Title: mRpL30, 39S ribosomal protein L30, mitochondrial in Drosophila melanogaster

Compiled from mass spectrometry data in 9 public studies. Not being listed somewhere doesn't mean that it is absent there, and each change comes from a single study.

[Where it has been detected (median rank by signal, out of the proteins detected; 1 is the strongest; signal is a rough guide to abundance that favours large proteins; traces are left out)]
flight muscle | #820 of 2200 (1 study)
prepupa | #1900 of 6900 (1 study)
larva | #2000 of 5100 (2 studies, 1100 to 2900)
whole body | #2100 of 4900 (2 studies, 1800 to 2300)
testis | #2700 of 5700 (1 study)

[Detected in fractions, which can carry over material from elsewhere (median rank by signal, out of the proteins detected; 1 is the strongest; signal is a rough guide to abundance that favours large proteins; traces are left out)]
L2-4 cells, final pellet | #850 of 3300 (1 study)

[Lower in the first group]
whole third instar Drosophila melanogaster larvae; POLγ exonuclease-deficient mtDNA mutator vs tamas wild-type control: 1.6-fold (n=4)

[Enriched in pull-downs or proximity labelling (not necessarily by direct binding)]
anti-GFP pull-downs from ovaries of transgenic Drosophila melanogaster flies; Hrp48-GFP pull-down vs GFP alone: quantified only in Hrp48 (n=3)
anti-GFP pull-downs from ovaries of transgenic Drosophila melanogaster flies; Vasa-GFP pull-down vs GFP alone: quantified only in Vasa (n=3)

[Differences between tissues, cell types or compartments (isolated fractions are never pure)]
Drosophila melanogaster; jump muscle vs flight muscle: 2.6-fold lower (n=2)